# Homo sapiens ACTB – Actin, cytoplasmic 1 (entries 1 to 248 of 992)

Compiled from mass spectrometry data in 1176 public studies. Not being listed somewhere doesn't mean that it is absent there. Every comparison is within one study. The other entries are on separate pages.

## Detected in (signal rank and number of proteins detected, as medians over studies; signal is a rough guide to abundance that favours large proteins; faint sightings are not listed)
- lymphoma cell lines; #1 of 9100 (1 study)
- PSN1 cells; #1 of 8900 (1 study)
- SW1463 cells; #1 of 8600 (1 study)
- A2780 cells; #1 of 7600 (2 studies)
- SK-N-BE(2) cells; #1 of 7600 (1 study)
- KBM-7 cells; #1 of 7500 (1 study)
- cholangiocytes; #1 of 7500 (1 study)
- Ewing sarcoma cells; #1 of 7300 (1 study)
- microglia; #1 of 7200 (1 study)
- medulloblastoma; #1 of 7200 (1 study)
- SW1990 cells; #1 of 7000 (1 study)
- iPSC-derived cardiac cells; #1 of 6800 (1 study)
- iPSC-derived microglia; #1 of 6700 (2 studies)
- LPS141 cells; #1 of 6600 (1 study)
- NCI-H2030 cells; #1 of 6200 (1 study)
- Panc-1 cells; #1 of 5900 (7 studies, 1 to 8)
- HCCLM3 cells; #1 of 5800 (1 study)
- A549-ACE2 cells (Homo sapiens with Severe acute respiratory syndrome-related coronavirus); #1 of 5700 (1 study)
- A549-ACE2 cells (Homo sapiens with Severe acute respiratory syndrome coronavirus 2); #1 of 5700 (1 study)
- A549-ACE2 cells; #1 of 5700 (1 study)
- peripheral blood AML blasts; #1 of 5500 (1 study)
- temporal cortex; #1 of 5300 (1 study)
- AGS cells; #1 of 5300 (3 studies)
- AML blasts; #1 of 5000 (1 study)
- kidney tubules; #1 of 5000 (1 study)
- HBEC3-KT cells; #1 of 4600 (1 study)
- H9 embryonic stem cells; #1 of 4600 (1 study)
- monocyte-derived macrophages; #1 of 4300 (7 studies, 1 to 5)
- acute myeloid leukemia cells; #1 of 4300 (1 study)
- HPAC cells; #1 of 4300 (2 studies)
- intracellular in epithelial cells (Pseudomonas aeruginosa with Homo sapiens); #1 of 4200 (1 study)
- occipital artery; #1 of 4200 (1 study)
- CD34+ bone marrow cells; #1 of 4100 (1 study)
- BeWo b30 cells; #1 of 4000 (1 study)
- RPTEC/TERT1 cells; #1 of 4000 (1 study)
- endometrium; #1 of 4000 (1 study)
- macrophages; #1 of 3900 (1 study)
- ChiPS4 cells; #1 of 3900 (1 study)
- coronary artery smooth muscle cells; #1 of 3800 (1 study)
- CuFi-5 cells; #1 of 3700 (1 study)
- lymphoblastoid cells; #1 of 3600 (2 studies)
- QH cells; #1 of 3500 (1 study)
- LS174T cells; #1 of 3500 (1 study)
- SW48 cells; #1 of 3400 (1 study)
- iPS cells; #1 of 3400 (5 studies, 1 to 5)
- NCI-H1650 cells; #1 of 3300 (1 study)
- cardiac microtissue; #1 of 3300 (1 study)
- IMR-32 cells; #1 of 3200 (1 study)
- H226 cells; #1 of 3100 (1 study)
- CD3+ T cells; #1 of 3100 (1 study)
- regulatory T cells; #1 of 3100 (1 study)
- THP-1 cells (Homo sapiens with Mycobacterium marinum); #1 of 3100 (1 study)
- HFF-1 cells (Homo sapiens with Monkeypox virus); #1 of 3000 (1 study)
- conventional CD4+ T cells; #1 of 3000 (1 study)
- CHLA-266 cells; #1 of 2700 (1 study)
- Hs 766T cells; #1 of 2700 (1 study)
- 1321N1 cells; #2 of 11000 (1 study)
- intestine; #1 of 2600 (1 study)
- MO3.13 cells; #1 of 2600 (2 studies)
- HPDE cells; #1 of 2500 (1 study)
- H1299 cells; #2 of 5700 (2 studies, 1 to 2)
- epithelium overlying fibroblastic foci; #1 of 2500 (1 study)
- SUIT-2 cells; #1 of 2500 (1 study)
- BJ fibroblasts; #1 of 2500 (1 study)
- WM-266-4 cells; #1 of 2500 (1 study)
- CFPAC-1 cells; #1 of 2300 (1 study)
- C1R cells; #1 of 2200 (1 study)
- trophectoderm-like cells; #2 of 8600 (1 study)
- cortical neurons; #1 of 2200 (1 study)
- CD8+ T cells; #1 of 2100 (2 studies)
- monocyte-derived dendritic cells; #1 of 2100 (1 study)
- MV4-11 cells; #2 of 8400 (2 studies, 1 to 3)
- tumor-associated macrophages; #2 of 4700 (2 studies, 1 to 2)
- iPSC-derived macrophages; #2 of 4500 (4 studies, 1 to 3)
- valve interstitial cells; #2 of 7600 (1 study)
- gastric cancer cell lines; #2 of 7500 (1 study)
- embryonic stem cells; #2 of 7200 (3 studies, 1 to 640)
- hTERT RPE-1 cells; #2 of 7100 (3 studies, 2 to 4800)
- SH-SY5Y cells; #2 of 6500 (13 studies, middle half 1 to 10)
- BJ-5ta cells; #2 of 6400 (1 study)
- OVCAR-8 cells; #2 of 6300 (2 studies)
- VL-17A cells; #2 of 6100 (1 study)
- HCT116 cells; #2 of 6000 (16 studies, middle half 1 to 230)
- dermal fibroblasts; #2 of 5800 (4 studies, 1 to 75)
- SiHa cells; #1 of 1400 (1 study)
- DKFZ-BT66 cells; #2 of 5700 (1 study)
- DKFZ-BT40 cells; #2 of 5600 (1 study)
- induced pluripotent stem cells; #2 of 5600 (8 studies, middle half 1 to 4)
- A549 cells (Homo sapiens with Human adenovirus C serotype 5); #2 of 5600 (1 study)
- alveoli; #1 of 1400 (1 study)
- tumor pericytes; #2 of 5600 (1 study)
- CA1 region of hippocampus; #2 of 5300 (1 study)
- LM3 cells; #2 of 5300 (1 study)
- aortic smooth muscle cells; #2 of 5300 (1 study)
- UM-UC-3 cells; #2 of 5200 (1 study)
- H4 cells; #2 of 5100 (1 study)
- gingival epithelial cells; #1 of 1100 (1 study)
- trophoblast stem cells; #2 of 4400 (1 study)
- Jurkat cells; #2 of 6500 (12 studies, middle half 1 to 26)
- peripheral blood leukocytes; #2 of 4100 (1 study)
- bone marrow mesenchymal stem cells; #2 of 4000 (1 study)
- AsPC-1 cells; #2 of 4000 (3 studies, 2 to 3)
- SiHa cells (Homo sapiens with Human papillomavirus type 16); #2 of 3900 (1 study)
- meibomian gland carcinoma cells; #2 of 3800 (1 study)
- parietal cortex; #2 of 3700 (1 study)
- pheochromocytoma cells; #2 of 3600 (1 study)
- NLF cells; #2 of 3600 (1 study)
- small intestine epithelium; #1 of 890 (1 study)
- ileum; #2 of 3500 (1 study)
- honeycomb cyst airway; #2 of 3500 (1 study)
- pancreatic cancer cell lines; #2 of 3500 (1 study)
- platelets; #2 of 3500 (5 studies, 1 to 10)
- hematopoietic stem cells; #2 of 3500 (1 study)
- MD55A3 cells; #3 of 7700 (1 study)
- iPSC-derived podocytes; #2 of 3400 (1 study)
- OMM2.5 cells; #2 of 3400 (1 study)
- DLD-1 cells; #2 of 5200 (6 studies, 1 to 190)
- GAMG cells; #3 of 7400 (1 study)
- melanoma; #3 of 7300 (1 study)
- OE19 cells; #2 of 3200 (1 study)
- HepG2 cells; #3 of 7200 (13 studies, middle half 2 to 7)
- hepatocyte spheroids; #2 of 3100 (1 study)
- trophectoderm stem cells; #2 of 3000 (1 study)
- iPSC-derived midbrain progenitor cells; #3 of 6700 (1 study)
- keratinocytes; #2 of 4600 (2 studies, 1 to 4)
- MCF10A cells; #3 of 6300 (7 studies, 1 to 160)
- THP-1 macrophages; #2 of 4400 (4 studies, 2 to 340)
- MDA-MB-468 cells; #3 of 6200 (4 studies, 1 to 46)
- LS180 cells; #4 of 11000 (1 study)
- BT-20 cells; #3 of 6000 (2 studies, 1 to 5)
- PC-3 and PC-3M cells; #2 of 2600 (1 study)
- HPNE cells; #2 of 2600 (2 studies)
- Huh1 cells; #3 of 5900 (2 studies, 2 to 4)
- blood platelets; #2 of 2600 (2 studies, 1 to 3)
- PL45 cells; #2 of 2500 (1 study)
- adrenal gland; #3 of 5600 (2 studies)
- Panc 10.05 cells; #3 of 5500 (1 study)
- BT12 cells; #2 of 2400 (1 study)
- MIA PaCa-2 cells; #3 of 5200 (11 studies, middle half 2 to 23)
- U-87 MG cells; #3 of 5200 (4 studies, 2 to 91)
- prefrontal cortex; #3 of 5100 (2 studies)
- H1688 cells; #2 of 2200 (1 study)
- NALM-6 cells; #4 of 8100 (1 study)
- ovarian carcinoma; #3 of 4400 (1 study)
- Ramos cells; #3 of 4300 (4 studies, 1 to 74)
- T cells; #3 of 4200 (4 studies, 1 to 110)
- HL-60 cells; #2 of 2800 (4 studies, 2 to 3200)
- patient-derived glioblastoma cells; #3 of 4100 (1 study)
- WM239A cells; #4 of 7200 (1 study)
- THP-1 cells; #3 of 4000 (11 studies, middle half 1 to 10)
- neutrophils; #3 of 3900 (2 studies)
- PC-3 cells; #3 of 3900 (5 studies, 1 to 8)
- frontal cortex; #3 of 3900 (4 studies, 1 to 10)
- NBL-S cells; #3 of 3900 (1 study)
- temporal lobe; #3 of 3800 (1 study)
- HFFF2 cells; #4 of 6700 (1 study)
- SK-MEL-2 cells; #4 of 6600 (1 study)
- Capan-2 cells; #3 of 3700 (2 studies, 2 to 4)
- dermal microvascular endothelial cells; #4 of 6500 (1 study)
- A673 cells; #4 of 6300 (1 study)
- MCF-7 cells; #4 of 4800 (22 studies, middle half 3 to 33)
- BPH1 cells; #2 of 1600 (1 study)
- lung fibroblasts on scaffold; #1 of 390 (1 study)
- NT2 cells; #4 of 6100 (2 studies, 2 to 6)
- ABC-1 cells; #3 of 3300 (1 study)
- kidney tubular epithelial cells; #5 of 9200 (1 study)
- head and neck squamous cell carcinoma tumor; #5 of 9200 (1 study)
- RERF-LC-KJ cells; #3 of 3300 (1 study)
- placental villi; #3 of 3200 (1 study)
- glioblastoma tumor; #3 of 3100 (1 study)
- iPSC-derived cortical neurons; #4 of 5500 (2 studies, 3 to 5)
- HMC3 cells; #5 of 8200 (1 study)
- MOLM-13 cells; #4 of 6600 (2 studies, 2 to 7)
- ARPE-19 cells; #4 of 6600 (2 studies, 2 to 7)
- umbilical vein endothelial cells; #3 of 2900 (5 studies, 1 to 1900)
- MEL202 R625G-DEG cells; #5 of 7900 (1 study)
- HPAF-II cells; #4 of 3800 (2 studies, 2 to 5)
- MDA-MB-231 cells; #4 of 4900 (23 studies, middle half 2 to 66)
- hippocampus; #4 of 4700 (2 studies, 2 to 6)
- testicular peritubular cells; #2 of 1200 (1 study)
- NCI-H1568 cells; #5 of 7200 (1 study)
- oral squamous cell carcinoma; #4 of 4600 (1 study)
- HCC827 cells; #4 of 4500 (2 studies, 1 to 7)
- dental pulp stem cells; #4 of 4400 (1 study)
- colon; #4 of 4300 (8 studies, middle half 2 to 13)
- iPSC-derived neurons; #5 of 6800 (6 studies, 3 to 5300)
- HCC1937 cells; #4 of 4100 (1 study)
- tumor; #5 of 6200 (1 study)
- A549 cells; #5 of 6100 (18 studies, middle half 1 to 200)
- C-28/I2 cells; #4 of 3800 (1 study)
- luminal progenitor cells; #5 of 5800 (1 study)
- SW480 and SW620 cells; #4 of 3700 (1 study)
- appendix; #3 of 2000 (1 study)
- Ewing sarcoma xenograft tumors (Homo sapiens with Mus musculus); #5 of 5600 (1 study)
- SW620 cells; #4 of 3500 (3 studies, 1 to 14)
- anterior lens capsule; #5 of 5500 (1 study)
- U2OS cells; #5 of 5400 (15 studies, middle half 2 to 60)
- Calu-3 cells (Homo sapiens with Severe acute respiratory syndrome coronavirus 2); #6 of 7400 (3 studies, 1 to 3700)
- HEK293T cells (Homo sapiens with Human immunodeficiency virus 2); #2 of 820 (1 study)
- HEK293T cells (Homo sapiens with Human immunodeficiency virus 1); #2 of 800 (1 study)
- SUIT-2.028 cells; #3 of 1700 (1 study)
- prostate cancer cells; #6 of 5800 (2 studies, 5 to 6)
- chorionic villi; #2 of 770 (1 study)
- HFFF2 cells (Homo sapiens with Human betaherpesvirus 5); #6 of 6800 (1 study)
- SK-MEL-239 cells; #5 of 4700 (1 study)
- brain; #5 of 4700 (3 studies, 3 to 5)
- SK-N-SH cells (Homo sapiens with Severe acute respiratory syndrome coronavirus 2); #5 of 4600 (1 study)
- urinary bladder; #5 of 4600 (1 study)
- medulla oblongata; #4 of 2900 (1 study)
- 22Rv1 cells; #4 of 2800 (3 studies, 3 to 210)
- proximal tubular epithelial cells; #6 of 6400 (1 study)
- RPMI 8226 cells; #3 of 1600 (1 study)
- LX-2 cells; #6 of 7300 (2 studies, 1 to 12)
- Patu-T cells; #4 of 2800 (1 study)
- K562 cells; #6 of 6200 (15 studies, middle half 2 to 86)
- 2-cell embryo; #6 of 6100 (1 study)
- fibroblastic foci; #4 of 2700 (1 study)
- temporal artery; #5 of 4200 (1 study)
- germinal vesicle oocytes; #6 of 6000 (1 study)
- SGBS preadipocytes; #4 of 2600 (1 study)
- anus; #4 of 2600 (1 study)
- HMy2.C1R cells; #7 of 7700 (1 study)
- WI-38 cells; #4 of 2500 (1 study)
- kidney; #4 of 2500 (7 studies, 2 to 470)
- astrocytes; #6 of 5600 (1 study)
- astrocytes (Homo sapiens with Human immunodeficiency virus 1 with Severe acute respiratory syndrome coronavirus 2); #6 of 5600 (1 study)
- occipital cortex; #5 of 3800 (1 study)
- C-33 A cells; #3 of 1400 (1 study)
- NCM460 cells; #3 of 1300 (1 study)
- liver microtissues; #3 of 1300 (1 study)
- thrombus; #4 of 1800 (2 studies, 2 to 5)
- N/TERT-1 keratinocytes; #7 of 6900 (1 study)
- HT-29 cells; #7 of 6800 (5 studies, 2 to 620)
- white blood cells; #4 of 2100 (2 studies, 3 to 5)
- SCC-25 cells; #5 of 3300 (1 study)
- HSC-6 cells; #5 of 3200 (1 study)
- placenta; #4 of 2100 (2 studies, 2 to 6)
- placental villi (Homo sapiens with Zika virus); #5 of 3200 (1 study)
- myotubes; #6 of 3700 (2 studies, 2 to 9)
- HK-2 cells (Homo sapiens with Severe acute respiratory syndrome coronavirus 2); #6 of 4300 (1 study)
- nasal epithelium ALI culture (Homo sapiens with Severe acute respiratory syndrome coronavirus 2); #6 of 4300 (1 study)
- iPSC-derived astrocytes (Homo sapiens with JC polyomavirus); #8 of 7600 (1 study)
- LNCaP-abl cells; #4 of 1900 (1 study)
- seminal vesicle; #4 of 1800 (1 study)
- astrocytes (Homo sapiens with Severe acute respiratory syndrome coronavirus 2); #7 of 5600 (1 study)
- HaCaT cells; #6 of 3200 (8 studies, middle half 3 to 44)
- oral squamous cell carcinoma tissue; #4 of 1700 (1 study)
- small airway; #5 of 2600 (1 study)